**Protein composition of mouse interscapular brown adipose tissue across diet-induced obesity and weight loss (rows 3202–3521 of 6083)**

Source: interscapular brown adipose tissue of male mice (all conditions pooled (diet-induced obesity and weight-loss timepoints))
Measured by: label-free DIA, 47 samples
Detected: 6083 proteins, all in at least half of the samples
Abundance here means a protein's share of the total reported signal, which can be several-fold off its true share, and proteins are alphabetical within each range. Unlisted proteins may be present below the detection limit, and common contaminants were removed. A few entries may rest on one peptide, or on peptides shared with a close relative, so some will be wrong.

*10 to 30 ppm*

| gene | protein name |
| --- | --- |
| Abcb6 | ATP-binding cassette sub-family B member 6 |
| Abcg2 | Broad substrate specificity ATP-binding cassette transporter ABCG2 |
| Actbl2 | Beta-actin-like protein 2 |
| Adap2 | Arf-GAP with dual PH domain-containing protein 2 |
| Agfg1 | Arf-GAP domain and FG repeat-containing protein 1 |
| Agt | Angiotensinogen |
| Ank3 | Ankyrin-3 |
| Ankmy2 | Ankyrin repeat and MYND domain-containing protein 2 |
| Ankrd13d | Ankyrin repeat domain-containing protein 13D |
| Ankzf1 | tRNA endonuclease ANKZF1 |
| Aprt | Adenine phosphoribosyltransferase |
| Arap1 | Arf-GAP with Rho-GAP domain, ANK repeat and PH domain-containing protein 1 |
| Arfgap1 | ADP-ribosylation factor GTPase-activating protein 1 |
| Arhgap17 | Rho GTPase-activating protein 17 |
| Arhgap26 | Rho GTPase-activating protein 26 |
| Arhgef12 | Rho guanine nucleotide exchange factor 12 |
| Arih2 | E3 ubiquitin-protein ligase ARIH2 |
| Arl6ip1 | ADP-ribosylation factor-like protein 6-interacting protein 1 |
| Arrb1 | Beta-arrestin-1 |
| Ass1 | Argininosuccinate synthase |
| Ate1 | Arginyl-tRNA--protein transferase 1 |
| Atp6v0a2 | V-type proton ATPase 116 kDa subunit a 2 |
| Atxn10 | Ataxin-10 |
| Bag1 | BAG family molecular chaperone regulator 1 |
| Bola2 | BolA-like protein 2 |
| Brk1 | Protein BRICK1 |
| Bud31 | Protein BUD31 homolog |
| C1qb | Complement C1q subcomponent subunit B |
| Cab39l | Calcium-binding protein 39-like |
| Calcoco1 | Calcium-binding and coiled-coil domain-containing protein 1 |
| Capg | Macrophage-capping protein |
| Carm1 | Histone-arginine methyltransferase CARM1 |
| Casp6 | Caspase-6 |
| Cbx1 | Chromobox protein homolog 1 |
| Ccar1 | Cell division cycle and apoptosis regulator protein 1 |
| Ccar2 | Cell cycle and apoptosis regulator protein 2 |
| Cd34 | Hematopoietic progenitor cell antigen CD34 |
| Cd81 | CD81 antigen |
| Cdk5rap3 | CDK5 regulatory subunit-associated protein 3 |
| Cdkn2c | Cyclin-dependent kinase 4 inhibitor C |
| Clip1 | CAP-Gly domain-containing linker protein 1 |
| Cmtr1 | Cap-specific mRNA (nucleoside-2'-O-)-methyltransferase 1 |
| Cnep1r1 | Nuclear envelope phosphatase-regulatory subunit 1 |
| Cnn2 | Calponin-2 |
| Cnot1 | CCR4-NOT transcription complex subunit 1 |
| Cnrip1 | CB1 cannabinoid receptor-interacting protein 1 |
| Col7a1 | Collagen alpha-1(VII) chain |
| Coq8b | Atypical kinase COQ8B, mitochondrial |
| Cpt1a | Carnitine O-palmitoyltransferase 1, liver isoform |
| Crbn | Protein cereblon |
| Creb1 | Cyclic AMP-responsive element-binding protein 1 |
| Csrp2 | Cysteine and glycine-rich protein 2 |
| Ctnnbl1 | Beta-catenin-like protein 1 |
| Ctsh | Pro-cathepsin H |
| Ctss | Cathepsin S |
| Cxadr | Coxsackievirus and adenovirus receptor homolog |
| Cyria | CYFIP-related Rac1 interactor A |
| Cyyr1 | Cysteine and tyrosine-rich protein 1 |
| D2hgdh | D-2-hydroxyglutarate dehydrogenase, mitochondrial |
| Dbnl | Drebrin-like protein |
| Dcun1d2 | DCN1-like protein 2 |
| Dcxr | L-xylulose reductase |
| Ddx27 | Probable ATP-dependent RNA helicase DDX27 |
| Denr | Density-regulated protein |
| Dera | Deoxyribose-phosphate aldolase |
| Dgat2 | Diacylglycerol O-acyltransferase 2 |
| Dhtkd1 | 2-oxoadipate dehydrogenase complex component E1 |
| Dhx36 | ATP-dependent DNA/RNA helicase DHX36 |
| Diablo | Diablo IAP-binding mitochondrial protein |
| Diaph2 | Protein diaphanous homolog 2 |
| Dnajb1 | DnaJ homolog subfamily B member 1 |
| Dnajb11 | DnaJ homolog subfamily B member 11 |
| Dnajc28 | DnaJ homolog subfamily C member 28 |
| Dnajc3 | DnaJ homolog subfamily C member 3 |
| Dock9 | Dedicator of cytokinesis protein 9 |
| Dolpp1 | Dolichyldiphosphatase 1 |
| Dpyd | Dihydropyrimidine dehydrogenase [NADP(+)] |
| Drap1 | Dr1-associated corepressor |
| Ebf3 | Transcription factor COE3 |
| Eif1a | Eukaryotic translation initiation factor 1A |
| Elovl3 | Very long chain fatty acid elongase 3 |
| Elp3 | Elongator complex protein 3 |
| Engase | Cytosolic endo-beta-N-acetylglucosaminidase |
| Eps8 | Epidermal growth factor receptor kinase substrate 8 |
| Exoc2 | Exocyst complex component 2 |
| Exoc7 | Exocyst complex component 7 |
| Fam114a2 | Protein FAM114A2 |
| Fam13a | Protein FAM13A |
| Fbp1 | Fructose-1,6-bisphosphatase 1 |
| Fbxl20 | F-box/LRR-repeat protein 20 |
| Fbxo3 | F-box only protein 3 |
| Fbxo7 | F-box only protein 7 |
| Fdft1 | Squalene synthase |
| Fkbp7 | Peptidyl-prolyl cis-trans isomerase FKBP7 |
| Flii | Protein flightless-1 homolog |
| G6pc3 | Glucose-6-phosphatase 3 |
| Gaa | Lysosomal alpha-glucosidase |
| Gabarapl1 | Gamma-aminobutyric acid receptor-associated protein-like 1 |
| Gabarapl2 | Gamma-aminobutyric acid receptor-associated protein-like 2 |
| Gatd1 | Glutamine amidotransferase-like class 1 domain-containing protein 1 |
| Gcsh | Glycine cleavage system H protein, mitochondrial |
| Ggct | Gamma-glutamylcyclotransferase |
| Gmppa | Mannose-1-phosphate guanylyltransferase regulatory subunit alpha |
| Gnl1 | Guanine nucleotide-binding protein-like 1 |
| Gpaa1 | GPI-anchor transamidase component GPAA1 |
| Gpc4 | Glypican-4 |
| Gpld1 | Phosphatidylinositol-glycan-specific phospholipase D |
| Grk2 | Beta-adrenergic receptor kinase 1 |
| Gtf2i | General transcription factor II-I |
| H2-Ab1 | H-2 class II histocompatibility antigen, A beta chain |
| Hebp2 | Heme-binding protein 2 |
| Hpca | Neuron-specific calcium-binding protein hippocalcin |
| Hpdl | 4-hydroxyphenylpyruvate dioxygenase-like protein |
| Htt | Huntingtin |
| Impdh2 | Inosine-5'-monophosphate dehydrogenase 2 |
| Inppl1 | Phosphatidylinositol 3,4,5-trisphosphate 5-phosphatase 2 |
| Itgb5 | Integrin beta-5 |
| Itm2b | Integral membrane protein 2B |
| Jup | Junction plakoglobin |
| Kctd9 | BTB/POZ domain-containing protein KCTD9 |
| Khdrbs3 | KH domain-containing, RNA-binding, signal transduction-associated protein 3 |
| Ktn1 | Kinectin |
| Larp1 | La-related protein 1 |
| Lrba | Lipopolysaccharide-responsive and beige-like anchor protein |
| Lrp1 | Prolow-density lipoprotein receptor-related protein 1 |
| Lsm1 | U6 snRNA-associated Sm-like protein LSm1 |
| Lxn | Latexin |
| Lyrm2 | LYR motif-containing protein 2 |
| Lztfl1 | Leucine zipper transcription factor-like protein 1 |
| Macroh2a2 | Core histone macro-H2A.2 |
| Map1lc3a | Microtubule-associated protein 1 light chain 3 alpha |
| Mapkapk2 | MAP kinase-activated protein kinase 2 |
| Mapkapk3 | MAP kinase-activated protein kinase 3 |
| Mars2 | Methionine--tRNA ligase, mitochondrial |
| Mfsd8 | Major facilitator superfamily domain-containing protein 8 |
| Mia3 | Transport and Golgi organization protein 1 homolog |
| Mif4gd | MIF4G domain-containing protein |
| Mindy1 | Ubiquitin carboxyl-terminal hydrolase MINDY-1 |
| Mindy3 | Ubiquitin carboxyl-terminal hydrolase MINDY-3 |
| Mpv17l2 | Mpv17-like protein 2 |
| Mrpl42 | Large ribosomal subunit protein mL42 |
| Mrpl54 | Large ribosomal subunit protein mL54 |
| Mrps12 | Small ribosomal subunit protein uS12m |
| Mta2 | Metastasis-associated protein MTA2 |
| Mthfs | 5-formyltetrahydrofolate cyclo-ligase |
| Mtss1 | Protein MTSS 1 |
| Mustn1 | Musculoskeletal embryonic nuclear protein 1 |
| Mvk | Mevalonate kinase |
| Mylk2 | Myosin light chain kinase 2, skeletal/cardiac muscle |
| Myo9b | Unconventional myosin-IXb |
| Naa35 | N-alpha-acetyltransferase 35, NatC auxiliary subunit |
| Naalad2 | N-acetylated-alpha-linked acidic dipeptidase 2 |
| Ncbp1 | Nuclear cap-binding protein subunit 1 |
| Nectin2 | Nectin-2 |
| Nedd4l | E3 ubiquitin-protein ligase NEDD4-like |
| Negr1 | Neuronal growth regulator 1 |
| Nek9 | Serine/threonine-protein kinase Nek9 |
| Nenf | Neudesin |
| Nfib | Nuclear factor 1 B-type |
| Nfkb2 | Nuclear factor NF-kappa-B p100 subunit |
| Nhp2 | H/ACA ribonucleoprotein complex subunit 2 |
| Ninj1 | Ninjurin-1 |
| Nnt | NAD(P) transhydrogenase, mitochondrial |
| Nqo1 | NAD(P)H dehydrogenase [quinone] 1 |
| Nrp2 | Neuropilin-2 |
| Ntrk2 | BDNF/NT-3 growth factors receptor |
| Numb | Protein numb homolog |
| Nup155 | Nuclear pore complex protein Nup155 |
| Otud7b | OTU domain-containing protein 7B |
| Oxld1 | Oxidoreductase-like domain-containing protein 1 |
| Oxr1 | Oxidation resistance protein 1 |
| P01664 | Ig kappa chain V-III region CBPC 101 |
| P01723 | Ig lambda-1 chain V region |
| P01786 | Ig heavy chain V region MOPC 47A |
| P4ha1 | Prolyl 4-hydroxylase subunit alpha-1 |
| Pafah1b3 | Platelet-activating factor acetylhydrolase IB subunit alpha1 |
| Palld | Palladin |
| Pank3 | Pantothenate kinase 3 |
| Paqr9 | Membrane progesterone receptor epsilon |
| Pcolce | Procollagen C-endopeptidase enhancer 1 |
| Pctp | Phosphatidylcholine transfer protein |
| Pdia5 | Protein disulfide-isomerase A5 |
| Pex11a | Peroxisomal membrane protein 11A |
| Pex19 | Peroxisomal biogenesis factor 19 |
| Pex3 | Peroxisomal biogenesis factor 3 |
| Pggt1b | Geranylgeranyl transferase type-1 subunit beta |
| Phka2 | Phosphorylase b kinase regulatory subunit alpha, liver isoform |
| Phkg2 | Phosphorylase b kinase gamma catalytic chain, liver/testis isoform |
| Pi4k2a | Phosphatidylinositol 4-kinase type 2-alpha |
| Pik3cb | Phosphatidylinositol 4,5-bisphosphate 3-kinase catalytic subunit beta isoform |
| Pir | Pirin |
| Pithd1 | PITH domain-containing protein 1 |
| Pla2g6 | 85/88 kDa calcium-independent phospholipase A2 |
| Plekhf2 | Pleckstrin homology domain-containing family F member 2 |
| Plekhh3 | Pleckstrin homology domain-containing family H member 3 |
| Plp1 | Myelin proteolipid protein |
| Plscr3 | Phospholipid scramblase 3 |
| Poglut1 | Protein O-glucosyltransferase 1 |
| Polr2l | DNA-directed RNA polymerases I, II, and III subunit RPABC5 |
| Ppih | Peptidyl-prolyl cis-trans isomerase H |
| Ppp6c | Serine/threonine-protein phosphatase 6 catalytic subunit |
| Prcp | Lysosomal Pro-X carboxypeptidase |
| Prkca | Protein kinase C alpha type |
| Prkcd | Protein kinase C delta type |
| Prkra | Interferon-inducible double-stranded RNA-dependent protein kinase activator A |
| Prrc2c | Protein PRRC2C |
| Pspc1 | Paraspeckle component 1 |
| Ptbp2 | Polypyrimidine tract-binding protein 2 |
| Ptdss1 | Phosphatidylserine synthase 1 |
| Ptrhd1 | Putative peptidyl-tRNA hydrolase PTRHD1 |
| Pxn | Paxillin |
| Q0VG49 | Uncharacterized protein C15orf61 homolog |
| Rab13 | Ras-related protein Rab-13 |
| Rab2b | Ras-related protein Rab-2B |
| Rab34 | Ras-related protein Rab-34 |
| Rab3gap1 | Rab3 GTPase-activating protein catalytic subunit |
| Rab3gap2 | Rab3 GTPase-activating protein non-catalytic subunit |
| Rabac1 | Prenylated Rab acceptor protein 1 |
| Rabggtb | Geranylgeranyl transferase type-2 subunit beta |
| Rac2 | Ras-related C3 botulinum toxin substrate 2 |
| Rae1 | mRNA export factor |
| Ralgapa2 | Ral GTPase-activating protein subunit alpha-2 |
| Rap2c | Ras-related protein Rap-2c |
| Rbm5 | RNA-binding protein 5 |
| Rbp7 | Retinoid-binding protein 7 |
| Rela | Transcription factor p65 |
| Rnase4 | Ribonuclease 4 |
| Rsl1d1 | Ribosomal L1 domain-containing protein 1 |
| Rwdd4 | RWD domain-containing protein 4 |
| S100a9 | Protein S100-A9 |
| S1pr1 | Sphingosine 1-phosphate receptor 1 |
| Sart3 | Spliceosome associated factor 3, U4/U6 recycling protein |
| Saysd1 | SAYSvFN domain-containing protein 1 |
| Scarb1 | Scavenger receptor class B member 1 |
| Scoc | Short coiled-coil protein |
| Scyl2 | SCY1-like protein 2 |
| Sdhaf4 | Succinate dehydrogenase assembly factor 4, mitochondrial |
| Sec16a | Protein transport protein Sec16A |
| Serpind1 | Heparin cofactor 2 |
| Sf3a1 | Splicing factor 3A subunit 1 |
| Sf3a2 | Splicing factor 3A subunit 2 |
| Sf3b4 | Splicing factor 3B subunit 4 |
| Sft2d2 | Vesicle transport protein SFT2B |
| Sh3gl1 | Endophilin-A2 |
| Sik2 | Serine/threonine-protein kinase SIK2 |
| Slc12a4 | Solute carrier family 12 member 4 |
| Slc25a17 | Peroxisomal membrane protein PMP34 |
| Slc25a26 | Mitochondrial S-adenosylmethionine carrier protein |
| Slc25a40 | Mitochondrial glutathione transporter SLC25A40 |
| Slc2a5 | Solute carrier family 2, facilitated glucose transporter member 5 |
| Slc33a1 | Acetyl-coenzyme A transporter 1 |
| Slc5a3 | Sodium/myo-inositol cotransporter |
| Slfn5 | Schlafen family member 5 |
| Smap | Small acidic protein |
| Smdt1 | Essential MCU regulator, mitochondrial |
| Smpdl3a | Cyclic GMP-AMP phosphodiesterase SMPDL3A |
| Spg11 | Spatacsin |
| Srek1 | Splicing regulatory glutamine/lysine-rich protein 1 |
| Srpra | Signal recognition particle receptor subunit alpha |
| Stk38l | Serine/threonine-protein kinase 38-like |
| Stk4 | Serine/threonine-protein kinase 4 |
| Strip1 | Striatin-interacting protein 1 |
| Stx16 | Syntaxin-16 |
| Stx17 | Syntaxin-17 |
| Sumf2 | Inactive C-alpha-formylglycine-generating enzyme 2 |
| Supt16h | FACT complex subunit SPT16 |
| Supt4h1a/Supt4h1b | Transcription elongation factor SPT4-A |
| Svip | Small VCP/p97-interacting protein |
| Swap70 | Switch-associated protein 70 |
| Syn2 | Synapsin-2 |
| Syt1 | Synaptotagmin-1 |
| Tap2 | Antigen peptide transporter 2 |
| Tapt1 | Transmembrane anterior posterior transformation protein 1 |
| Tax1bp1 | Tax1-binding protein 1 homolog |
| Tbcel | Tubulin-specific chaperone cofactor E-like protein |
| Tcn2 | Transcobalamin-2 |
| Tdrkh | Tudor and KH domain-containing protein |
| Tecta | Alpha-tectorin |
| Tfb1m | Dimethyladenosine transferase 1, mitochondrial |
| Them6 | Protein THEM6 |
| Thoc1 | THO complex subunit 1 |
| Tle3 | Transducin-like enhancer protein 3 |
| Tm9sf2 | Transmembrane 9 superfamily member 2 |
| Tmem147 | BOS complex subunit TMEM147 |
| Tmem160 | Transmembrane protein 160 |
| Tmem192 | Transmembrane protein 192 |
| Tmem245 | Transmembrane protein 245 |
| Tmem258 | Dolichyl-diphosphooligosaccharide--protein glycosyltransferase subunit TMEM258 |
| Tor1b | Torsin-1B |
| Trappc13 | Trafficking protein particle complex subunit 13 |
| Trip13 | Pachytene checkpoint protein 2 homolog |
| Tsr2 | Pre-rRNA-processing protein TSR2 homolog |
| Ttc1 | Tetratricopeptide repeat protein 1 |
| Ttl | Tubulin--tyrosine ligase |
| Tubb4a | Tubulin beta-4A chain |
| Tubg1 | Tubulin gamma-1 chain |
| Twf2 | Twinfilin-2 |
| Txlna | Alpha-taxilin |
| Ubac2 | Ubiquitin-associated domain-containing protein 2 |
| Ube2a | Ubiquitin-conjugating enzyme E2 A |
| Ube2j1 | Ubiquitin-conjugating enzyme E2 J1 |
| Ube2o | (E3-independent) E2 ubiquitin-conjugating enzyme UBE2O |
| Ubl5 | Ubiquitin-like protein 5 |
| Ubp1 | Upstream-binding protein 1 |
| Ubqln4 | Ubiquilin-4 |
| Ubtf | Nucleolar transcription factor 1 |
| Uevld | Ubiquitin-conjugating enzyme E2 variant 3 |
| Ufsp1 | Ufm1-specific protease 1 |
| Ugdh | UDP-glucose 6-dehydrogenase |
| Usp39 | Ubiquitin carboxyl-terminal hydrolase 39 |
| Uxt | Protein UXT |
| Vps16 | Vacuolar protein sorting-associated protein 16 homolog |
| Wars2 | Tryptophan--tRNA ligase, mitochondrial |
| Wdfy1 | WD repeat and FYVE domain-containing protein 1 |
| Wdr26 | WD repeat-containing protein 26 |
| Wdr5 | WD repeat-containing protein 5 |
| Xrn2 | 5'-3' exoribonuclease 2 |
| Zbtb8os | Protein archease |
| Zmpste24 | CAAX prenyl protease 1 homolog |
| Zng1 | Zinc-regulated GTPase metalloprotein activator 1 |